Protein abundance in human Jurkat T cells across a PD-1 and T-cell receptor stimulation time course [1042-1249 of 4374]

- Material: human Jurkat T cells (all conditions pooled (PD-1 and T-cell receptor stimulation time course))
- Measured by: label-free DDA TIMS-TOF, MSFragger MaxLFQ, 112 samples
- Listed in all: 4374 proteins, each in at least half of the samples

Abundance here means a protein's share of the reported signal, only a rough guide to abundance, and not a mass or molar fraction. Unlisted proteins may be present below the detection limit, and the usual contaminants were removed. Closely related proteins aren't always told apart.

| Gene | Accession | Name | Abundance (%) |
| --- | --- | --- | --- |
| RAB10 | P61026 | Ras-related protein Rab-10 | 0.021 |
| GSTK1 | Q9Y2Q3 | Glutathione S-transferase kappa 1 | 0.021 |
| ERP44 | Q9BS26 | Endoplasmic reticulum resident protein 44 | 0.021 |
| SUPT5H | O00267 | Transcription elongation factor SPT5 | 0.021 |
| TRAP1 | Q12931 | Heat shock protein 75 kDa, mitochondrial | 0.021 |
| CRIP1 | P50238 | Cysteine-rich protein 1 | 0.021 |
| AP2A2 | O94973 | AP-2 complex subunit alpha-2 | 0.021 |
| PRPF3 | O43395 | U4/U6 small nuclear ribonucleoprotein Prp3 | 0.021 |
| IARS2 | Q9NSE4 | Isoleucine--tRNA ligase, mitochondrial | 0.021 |
| TERF2IP | Q9NYB0 | Telomeric repeat-binding factor 2-interacting protein 1 | 0.021 |
| NIT2 | Q9NQR4 | Omega-amidase NIT2 | 0.021 |
| RCC1 | P18754 | Regulator of chromosome condensation | 0.021 |
| TBL2 | Q9Y4P3 | Transducin beta-like protein 2 | 0.021 |
| CHMP4B | Q9H444 | Charged multivesicular body protein 4b | 0.021 |
| PYCR2 | Q96C36 | Pyrroline-5-carboxylate reductase 2 | 0.021 |
| VAV1 | P15498 | Proto-oncogene vav | 0.021 |
| UBE2I | P63279 | SUMO-conjugating enzyme UBC9 | 0.021 |
| UBXN7 | O94888 | UBX domain-containing protein 7 | 0.021 |
| KPNA3 | O00505 | Importin subunit alpha-4 | 0.021 |
| SEPHS1 | P49903 | Selenide, water dikinase 1 | 0.021 |
| NDRG3 | Q9UGV2 | Protein NDRG3 | 0.021 |
| DHX16 | O60231 | Pre-mRNA-splicing factor ATP-dependent RNA helicase DHX16 | 0.02 |
| CIAPIN1 | Q6FI81 | Anamorsin | 0.02 |
| ADSL | P30566 | Adenylosuccinate lyase | 0.02 |
| NFYA | P23511 | Nuclear transcription factor Y subunit alpha | 0.02 |
| METAP2 | P50579 | Methionine aminopeptidase 2 | 0.02 |
| VRK1 | Q99986 | Serine/threonine-protein kinase VRK1 | 0.02 |
| UBA5 | Q9GZZ9 | Ubiquitin-like modifier-activating enzyme 5 | 0.02 |
| TMOD3 | Q9NYL9 | Tropomodulin-3 | 0.02 |
| FKBP5 | Q13451 | Peptidyl-prolyl cis-trans isomerase FKBP5 | 0.02 |
| ACO1 | P21399 | Cytoplasmic aconitate hydratase | 0.02 |
| TBL1XR1 | Q9BZK7 | F-box-like/WD repeat-containing protein TBL1XR1 | 0.02 |
| PSMB2 | P49721 | Proteasome subunit beta type-2 | 0.02 |
| USP10 | Q14694 | Ubiquitin carboxyl-terminal hydrolase 10 | 0.02 |
| MYO1G | B0I1T2 | Unconventional myosin-Ig | 0.02 |
| PSMD12 | O00232 | 26S proteasome non-ATPase regulatory subunit 12 | 0.02 |
| GRHPR | Q9UBQ7 | Glyoxylate reductase/hydroxypyruvate reductase | 0.02 |
| PLRG1 | O43660 | Pleiotropic regulator 1 | 0.02 |
| ASNS | P08243 | Asparagine synthetase [glutamine-hydrolyzing] | 0.02 |
| PSMF1 | Q92530 | Proteasome inhibitor PI31 subunit | 0.02 |
| MAPK1 | P28482 | Mitogen-activated protein kinase 1 | 0.02 |
| SF3B6 | Q9Y3B4 | Splicing factor 3B subunit 6 | 0.02 |
| ATAD3A | Q9NVI7 | ATPase family AAA domain-containing protein 3A | 0.02 |
| SRSF6 | Q13247 | Serine/arginine-rich splicing factor 6 | 0.02 |
| ZC3HAV1 | Q7Z2W4 | Zinc finger CCCH-type antiviral protein 1 | 0.02 |
| ZPR1 | O75312 | Zinc finger protein ZPR1 | 0.02 |
| MAD2L1 | Q13257 | Mitotic spindle assembly checkpoint protein MAD2A | 0.02 |
| FTSJ3 | Q8IY81 | pre-rRNA 2'-O-ribose RNA methyltransferase FTSJ3 | 0.02 |
| CALU | O43852 | Calumenin | 0.02 |
| IPO7 | O95373 | Importin-7 | 0.02 |
| HOOK3 | Q86VS8 | Protein Hook homolog 3 | 0.02 |
| SMAP | O00193 | Small acidic protein | 0.02 |
| SEC13 | P55735 | Protein SEC13 homolog | 0.02 |
| RFC2 | P35250 | Replication factor C subunit 2 | 0.02 |
| SSR4 | P51571 | Translocon-associated protein subunit delta | 0.02 |
| PML | P29590 | Protein PML | 0.02 |
| UBE2V2 | Q15819 | Ubiquitin-conjugating enzyme E2 variant 2 | 0.02 |
| XPO5 | Q9HAV4 | Exportin-5 | 0.02 |
| DKC1 | O60832 | H/ACA ribonucleoprotein complex subunit DKC1 | 0.02 |
| ERO1A | Q96HE7 | ERO1-like protein alpha | 0.02 |
| STAT3 | P40763 | Signal transducer and activator of transcription 3 | 0.02 |
| AIP | O00170 | AH receptor-interacting protein | 0.02 |
| PDAP1 | Q13442 | 28 kDa heat- and acid-stable phosphoprotein | 0.02 |
| SNRPB2 | P08579 | U2 small nuclear ribonucleoprotein B'' | 0.02 |
| FDFT1 | P37268 | Squalene synthase | 0.02 |
| FIP1L1 | Q6UN15 | Pre-mRNA 3'-end-processing factor FIP1 | 0.02 |
| ETNK1 | Q9HBU6 | Ethanolamine kinase 1 | 0.02 |
| DNAJB11 | Q9UBS4 | DnaJ homolog subfamily B member 11 | 0.02 |
| TIMM44 | O43615 | Mitochondrial import inner membrane translocase subunit TIM44 | 0.02 |
| PSPC1 | Q8WXF1 | Paraspeckle component 1 | 0.02 |
| PPP2CB | P62714 | Serine/threonine-protein phosphatase 2A catalytic subunit beta isoform | 0.02 |
| DHPS | P49366 | Deoxyhypusine synthase | 0.02 |
| SEC23B | Q15437 | Protein transport protein Sec23B | 0.02 |
| PAPSS1 | O43252 | Bifunctional 3'-phosphoadenosine 5'-phosphosulfate synthase 1 | 0.02 |
| SNX3 | O60493 | Sorting nexin-3 | 0.02 |
| DDX19A | Q9NUU7 | ATP-dependent RNA helicase DDX19A | 0.02 |
| LNPK | Q9C0E8 | Endoplasmic reticulum junction formation protein lunapark | 0.02 |
| TCOF1 | Q13428 | Treacle protein | 0.02 |
| CNP | P09543 | 2',3'-cyclic-nucleotide 3'-phosphodiesterase | 0.019 |
| NAT10 | Q9H0A0 | RNA cytidine acetyltransferase | 0.019 |
| SNRPD3 | P62318 | Small nuclear ribonucleoprotein Sm D3 | 0.019 |
| IRF2BP2 | Q7Z5L9 | Interferon regulatory factor 2-binding protein 2 | 0.019 |
| MAT2B | Q9NZL9 | Methionine adenosyltransferase 2 subunit beta | 0.019 |
| TRIM25 | Q14258 | E3 ubiquitin/ISG15 ligase TRIM25 | 0.019 |
| PRKRA | O75569 | Interferon-inducible double-stranded RNA-dependent protein kinase activator A | 0.019 |
| SLC25A1 | P53007 | Tricarboxylate transport protein, mitochondrial | 0.019 |
| DAXX | Q9UER7 | Death domain-associated protein 6 | 0.019 |
| LONP1 | P36776 | Lon protease homolog, mitochondrial | 0.019 |
| EIF3D | O15371 | Eukaryotic translation initiation factor 3 subunit D | 0.019 |
| DSTN | P60981 | Destrin | 0.019 |
| SRSF11 | Q05519 | Serine/arginine-rich splicing factor 11 | 0.019 |
| VBP1 | P61758 | Prefoldin subunit 3 | 0.019 |
| SEC22B | O75396 | Vesicle-trafficking protein SEC22b | 0.019 |
| GALNT2 | Q10471 | Polypeptide N-acetylgalactosaminyltransferase 2 | 0.019 |
| NFU1 | Q9UMS0 | NFU1 iron-sulfur cluster scaffold homolog, mitochondrial | 0.019 |
| FAM120A | Q9NZB2 | Constitutive coactivator of PPAR-gamma-like protein 1 | 0.019 |
| CPSF2 | Q9P2I0 | Cleavage and polyadenylation specificity factor subunit 2 | 0.019 |
| CPNE1 | Q99829 | Copine-1 | 0.019 |
| ZC3H8 | Q8N5P1 | Zinc finger CCCH domain-containing protein 8 | 0.019 |
| MCTS1 | Q9ULC4 | Malignant T-cell-amplified sequence 1 | 0.019 |
| GNL3 | Q9BVP2 | Guanine nucleotide-binding protein-like 3 | 0.019 |
| PRPF38A | Q8NAV1 | Pre-mRNA-splicing factor 38A | 0.019 |
| SEC23A | Q15436 | Protein transport protein Sec23A | 0.019 |
| UCHL5 | Q9Y5K5 | Ubiquitin carboxyl-terminal hydrolase isozyme L5 | 0.019 |
| SLK | Q9H2G2 | STE20-like serine/threonine-protein kinase | 0.019 |
| RBM17 | Q96I25 | Splicing factor 45 | 0.019 |
| NPEPPS | P55786 | Puromycin-sensitive aminopeptidase | 0.019 |
| TTC1 | Q99614 | Tetratricopeptide repeat protein 1 | 0.019 |
| ATP2A3 | Q93084 | Sarcoplasmic/endoplasmic reticulum calcium ATPase 3 | 0.019 |
| FADS2 | O95864 | Acyl-CoA 6-desaturase | 0.019 |
| GGH | Q92820 | Gamma-glutamyl hydrolase | 0.019 |
| AKR7A2 | O43488 | Aflatoxin B1 aldehyde reductase member 2 | 0.019 |
| RRP15 | Q9Y3B9 | RRP15-like protein | 0.019 |
| LIG1 | P18858 | DNA ligase 1 | 0.019 |
| TOP2B | Q02880 | DNA topoisomerase 2-beta | 0.019 |
| GSTM4 | Q03013 | Glutathione S-transferase Mu 4 | 0.019 |
| GPKOW | Q92917 | G-patch domain and KOW motifs-containing protein | 0.019 |
| ACAD9 | Q9H845 | Complex I assembly factor ACAD9, mitochondrial | 0.019 |
| VPS4A | Q9UN37 | Vacuolar protein sorting-associated protein 4A | 0.019 |
| RPIA | P49247 | Ribose-5-phosphate isomerase | 0.019 |
| PES1 | O00541 | Pescadillo homolog | 0.019 |
| TXLNA | P40222 | Alpha-taxilin | 0.019 |
| DDX47 | Q9H0S4 | Probable ATP-dependent RNA helicase DDX47 | 0.019 |
| FAU | P62861 | Ubiquitin-like FUBI-ribosomal protein eS30 fusion protein | 0.019 |
| HELLS | Q9NRZ9 | Lymphoid-specific helicase | 0.019 |
| POLR3A | O14802 | DNA-directed RNA polymerase III subunit RPC1 | 0.019 |
| ENSA | O43768 | Alpha-endosulfine | 0.019 |
| SNX6 | Q9UNH7 | Sorting nexin-6 | 0.019 |
| PNPO | Q9NVS9 | Pyridoxine-5'-phosphate oxidase | 0.019 |
| LIN7C | Q9NUP9 | Protein lin-7 homolog C | 0.019 |
| PHF6 | Q8IWS0 | PHD finger protein 6 | 0.019 |
| SSBP1 | Q04837 | Single-stranded DNA-binding protein, mitochondrial | 0.019 |
| KPNA6 | O60684 | Importin subunit alpha-7 | 0.019 |
| ECI2 | O75521 | Enoyl-CoA delta isomerase 2 | 0.019 |
| UCK2 | Q9BZX2 | Uridine-cytidine kinase 2 | 0.019 |
| GAMT | Q14353 | Guanidinoacetate N-methyltransferase | 0.019 |
| ALDH18A1 | P54886 | Delta-1-pyrroline-5-carboxylate synthase | 0.019 |
| RPL31 | P62899 | Large ribosomal subunit protein eL31 | 0.019 |
| PSMG1 | O95456 | Proteasome assembly chaperone 1 | 0.019 |
| MBD3 | O95983 | Methyl-CpG-binding domain protein 3 | 0.019 |
| ARPP19 | P56211 | cAMP-regulated phosphoprotein 19 | 0.019 |
| COPG1 | Q9Y678 | Coatomer subunit gamma-1 | 0.019 |
| DDI2 | Q5TDH0 | Protein DDI1 homolog 2 | 0.019 |
| PPM1F | P49593 | Protein phosphatase 1F | 0.019 |
| MRPL44 | Q9H9J2 | Large ribosomal subunit protein mL44 | 0.019 |
| DNMT1 | P26358 | DNA (cytosine-5)-methyltransferase 1 | 0.019 |
| BRK1 | Q8WUW1 | Protein BRICK1 | 0.019 |
| IARS1 | P41252 | Isoleucine--tRNA ligase, cytoplasmic | 0.019 |
| PABPN1 | Q86U42 | Polyadenylate-binding protein 2 | 0.019 |
| RAB5C | P51148 | Ras-related protein Rab-5C | 0.019 |
| ZC3H15 | Q8WU90 | Zinc finger CCCH domain-containing protein 15 | 0.019 |
| EIF3K | Q9UBQ5 | Eukaryotic translation initiation factor 3 subunit K | 0.019 |
| CRKL | P46109 | Crk-like protein | 0.019 |
| ATP6V1C1 | P21283 | V-type proton ATPase subunit C 1 | 0.019 |
| LLPH | Q9BRT6 | Protein LLP homolog | 0.019 |
| BRIX1 | Q8TDN6 | Ribosome biogenesis protein BRX1 homolog | 0.019 |
| RNF213 | Q63HN8 | E3 ubiquitin-protein ligase RNF213 | 0.019 |
| MYO7B | Q6PIF6 | Unconventional myosin-VIIb | 0.019 |
| PFKL | P17858 | ATP-dependent 6-phosphofructokinase, liver type | 0.018 |
| C12orf57 | Q99622 | Protein C10 | 0.018 |
| YY1 | P25490 | Transcriptional repressor protein YY1 | 0.018 |
| MACF1 | Q9UPN3 | Microtubule-actin cross-linking factor 1, isoforms 1/2/3/4/5 | 0.018 |
| USP11 | P51784 | Ubiquitin carboxyl-terminal hydrolase 11 | 0.018 |
| VAPB | O95292 | Vesicle-associated membrane protein-associated protein B/C | 0.018 |
| FMNL1 | O95466 | Formin-like protein 1 | 0.018 |
| CLNS1A | P54105 | Methylosome subunit pICln | 0.018 |
| ETFA | P13804 | Electron transfer flavoprotein subunit alpha, mitochondrial | 0.018 |
| UGGT1 | Q9NYU2 | UDP-glucose:glycoprotein glucosyltransferase 1 | 0.018 |
| CHERP | Q8IWX8 | Calcium homeostasis endoplasmic reticulum protein | 0.018 |
| NUP62 | P37198 | Nuclear pore glycoprotein p62 | 0.018 |
| DCTN1 | Q14203 | Dynactin subunit 1 | 0.018 |
| CTSD | P07339 | Cathepsin D | 0.018 |
| HEXB | P07686 | Beta-hexosaminidase subunit beta | 0.018 |
| THOC3 | Q96J01 | THO complex subunit 3 | 0.018 |
| CENPV | Q7Z7K6 | Centromere protein V | 0.018 |
| STK4 | Q13043 | Serine/threonine-protein kinase 4 | 0.018 |
| CHCHD3 | Q9NX63 | MICOS complex subunit MIC19 | 0.018 |
| RPRD1B | Q9NQG5 | Regulation of nuclear pre-mRNA domain-containing protein 1B | 0.018 |
| NNT | Q13423 | NAD(P) transhydrogenase, mitochondrial | 0.018 |
| SMARCB1 | Q12824 | SWI/SNF-related matrix-associated actin-dependent regulator of chromatin subfamily B member 1 | 0.018 |
| ABCF2 | Q9UG63 | ATP-binding cassette sub-family F member 2 | 0.018 |
| ATOX1 | O00244 | Copper transport protein ATOX1 | 0.018 |
| DDT | P30046 | D-dopachrome decarboxylase | 0.018 |
| OLA1 | Q9NTK5 | Obg-like ATPase 1 | 0.018 |
| SNRPE | P62304 | Small nuclear ribonucleoprotein E | 0.018 |
| ENO3 | P13929 | Beta-enolase | 0.018 |
| SMS | P52788 | Spermine synthase | 0.018 |
| MDN1 | Q9NU22 | Midasin | 0.018 |
| TSR1 | Q2NL82 | Pre-rRNA-processing protein TSR1 homolog | 0.018 |
| LARP4 | Q71RC2 | La-related protein 4 | 0.018 |
| CNPY3 | Q9BT09 | Protein canopy homolog 3 | 0.018 |
| OCIAD2 | Q56VL3 | OCIA domain-containing protein 2 | 0.018 |
| CKAP5 | Q14008 | Cytoskeleton-associated protein 5 | 0.018 |
| PQBP1 | O60828 | Polyglutamine-binding protein 1 | 0.018 |
| SAP18 | O00422 | Histone deacetylase complex subunit SAP18 | 0.018 |
| CIRBP | Q14011 | Cold-inducible RNA-binding protein | 0.018 |
| SEH1L | Q96EE3 | Nucleoporin SEH1 | 0.018 |
| SATB1 | Q01826 | DNA-binding protein SATB1 | 0.018 |
| EURL | Q9NYK6 | Protein EURL homolog | 0.018 |
| FUBP3 | Q96I24 | Far upstream element-binding protein 3 | 0.018 |
| VDAC3 | Q9Y277 | Non-selective voltage-gated ion channel VDAC3 | 0.018 |
| CDK11B | P21127 | Cyclin-dependent kinase 11B | 0.018 |
| MSTO1 | Q9BUK6 | Protein misato homolog 1 | 0.018 |
| SRP72 | O76094 | Signal recognition particle subunit SRP72 | 0.018 |
| GIGYF2 | Q6Y7W6 | GRB10-interacting GYF protein 2 | 0.018 |
| ACOX1 | Q15067 | Peroxisomal acyl-coenzyme A oxidase 1 | 0.018 |
| FAM162A | Q96A26 | Protein FAM162A | 0.018 |
| NOC3L | Q8WTT2 | Nucleolar complex protein 3 homolog | 0.018 |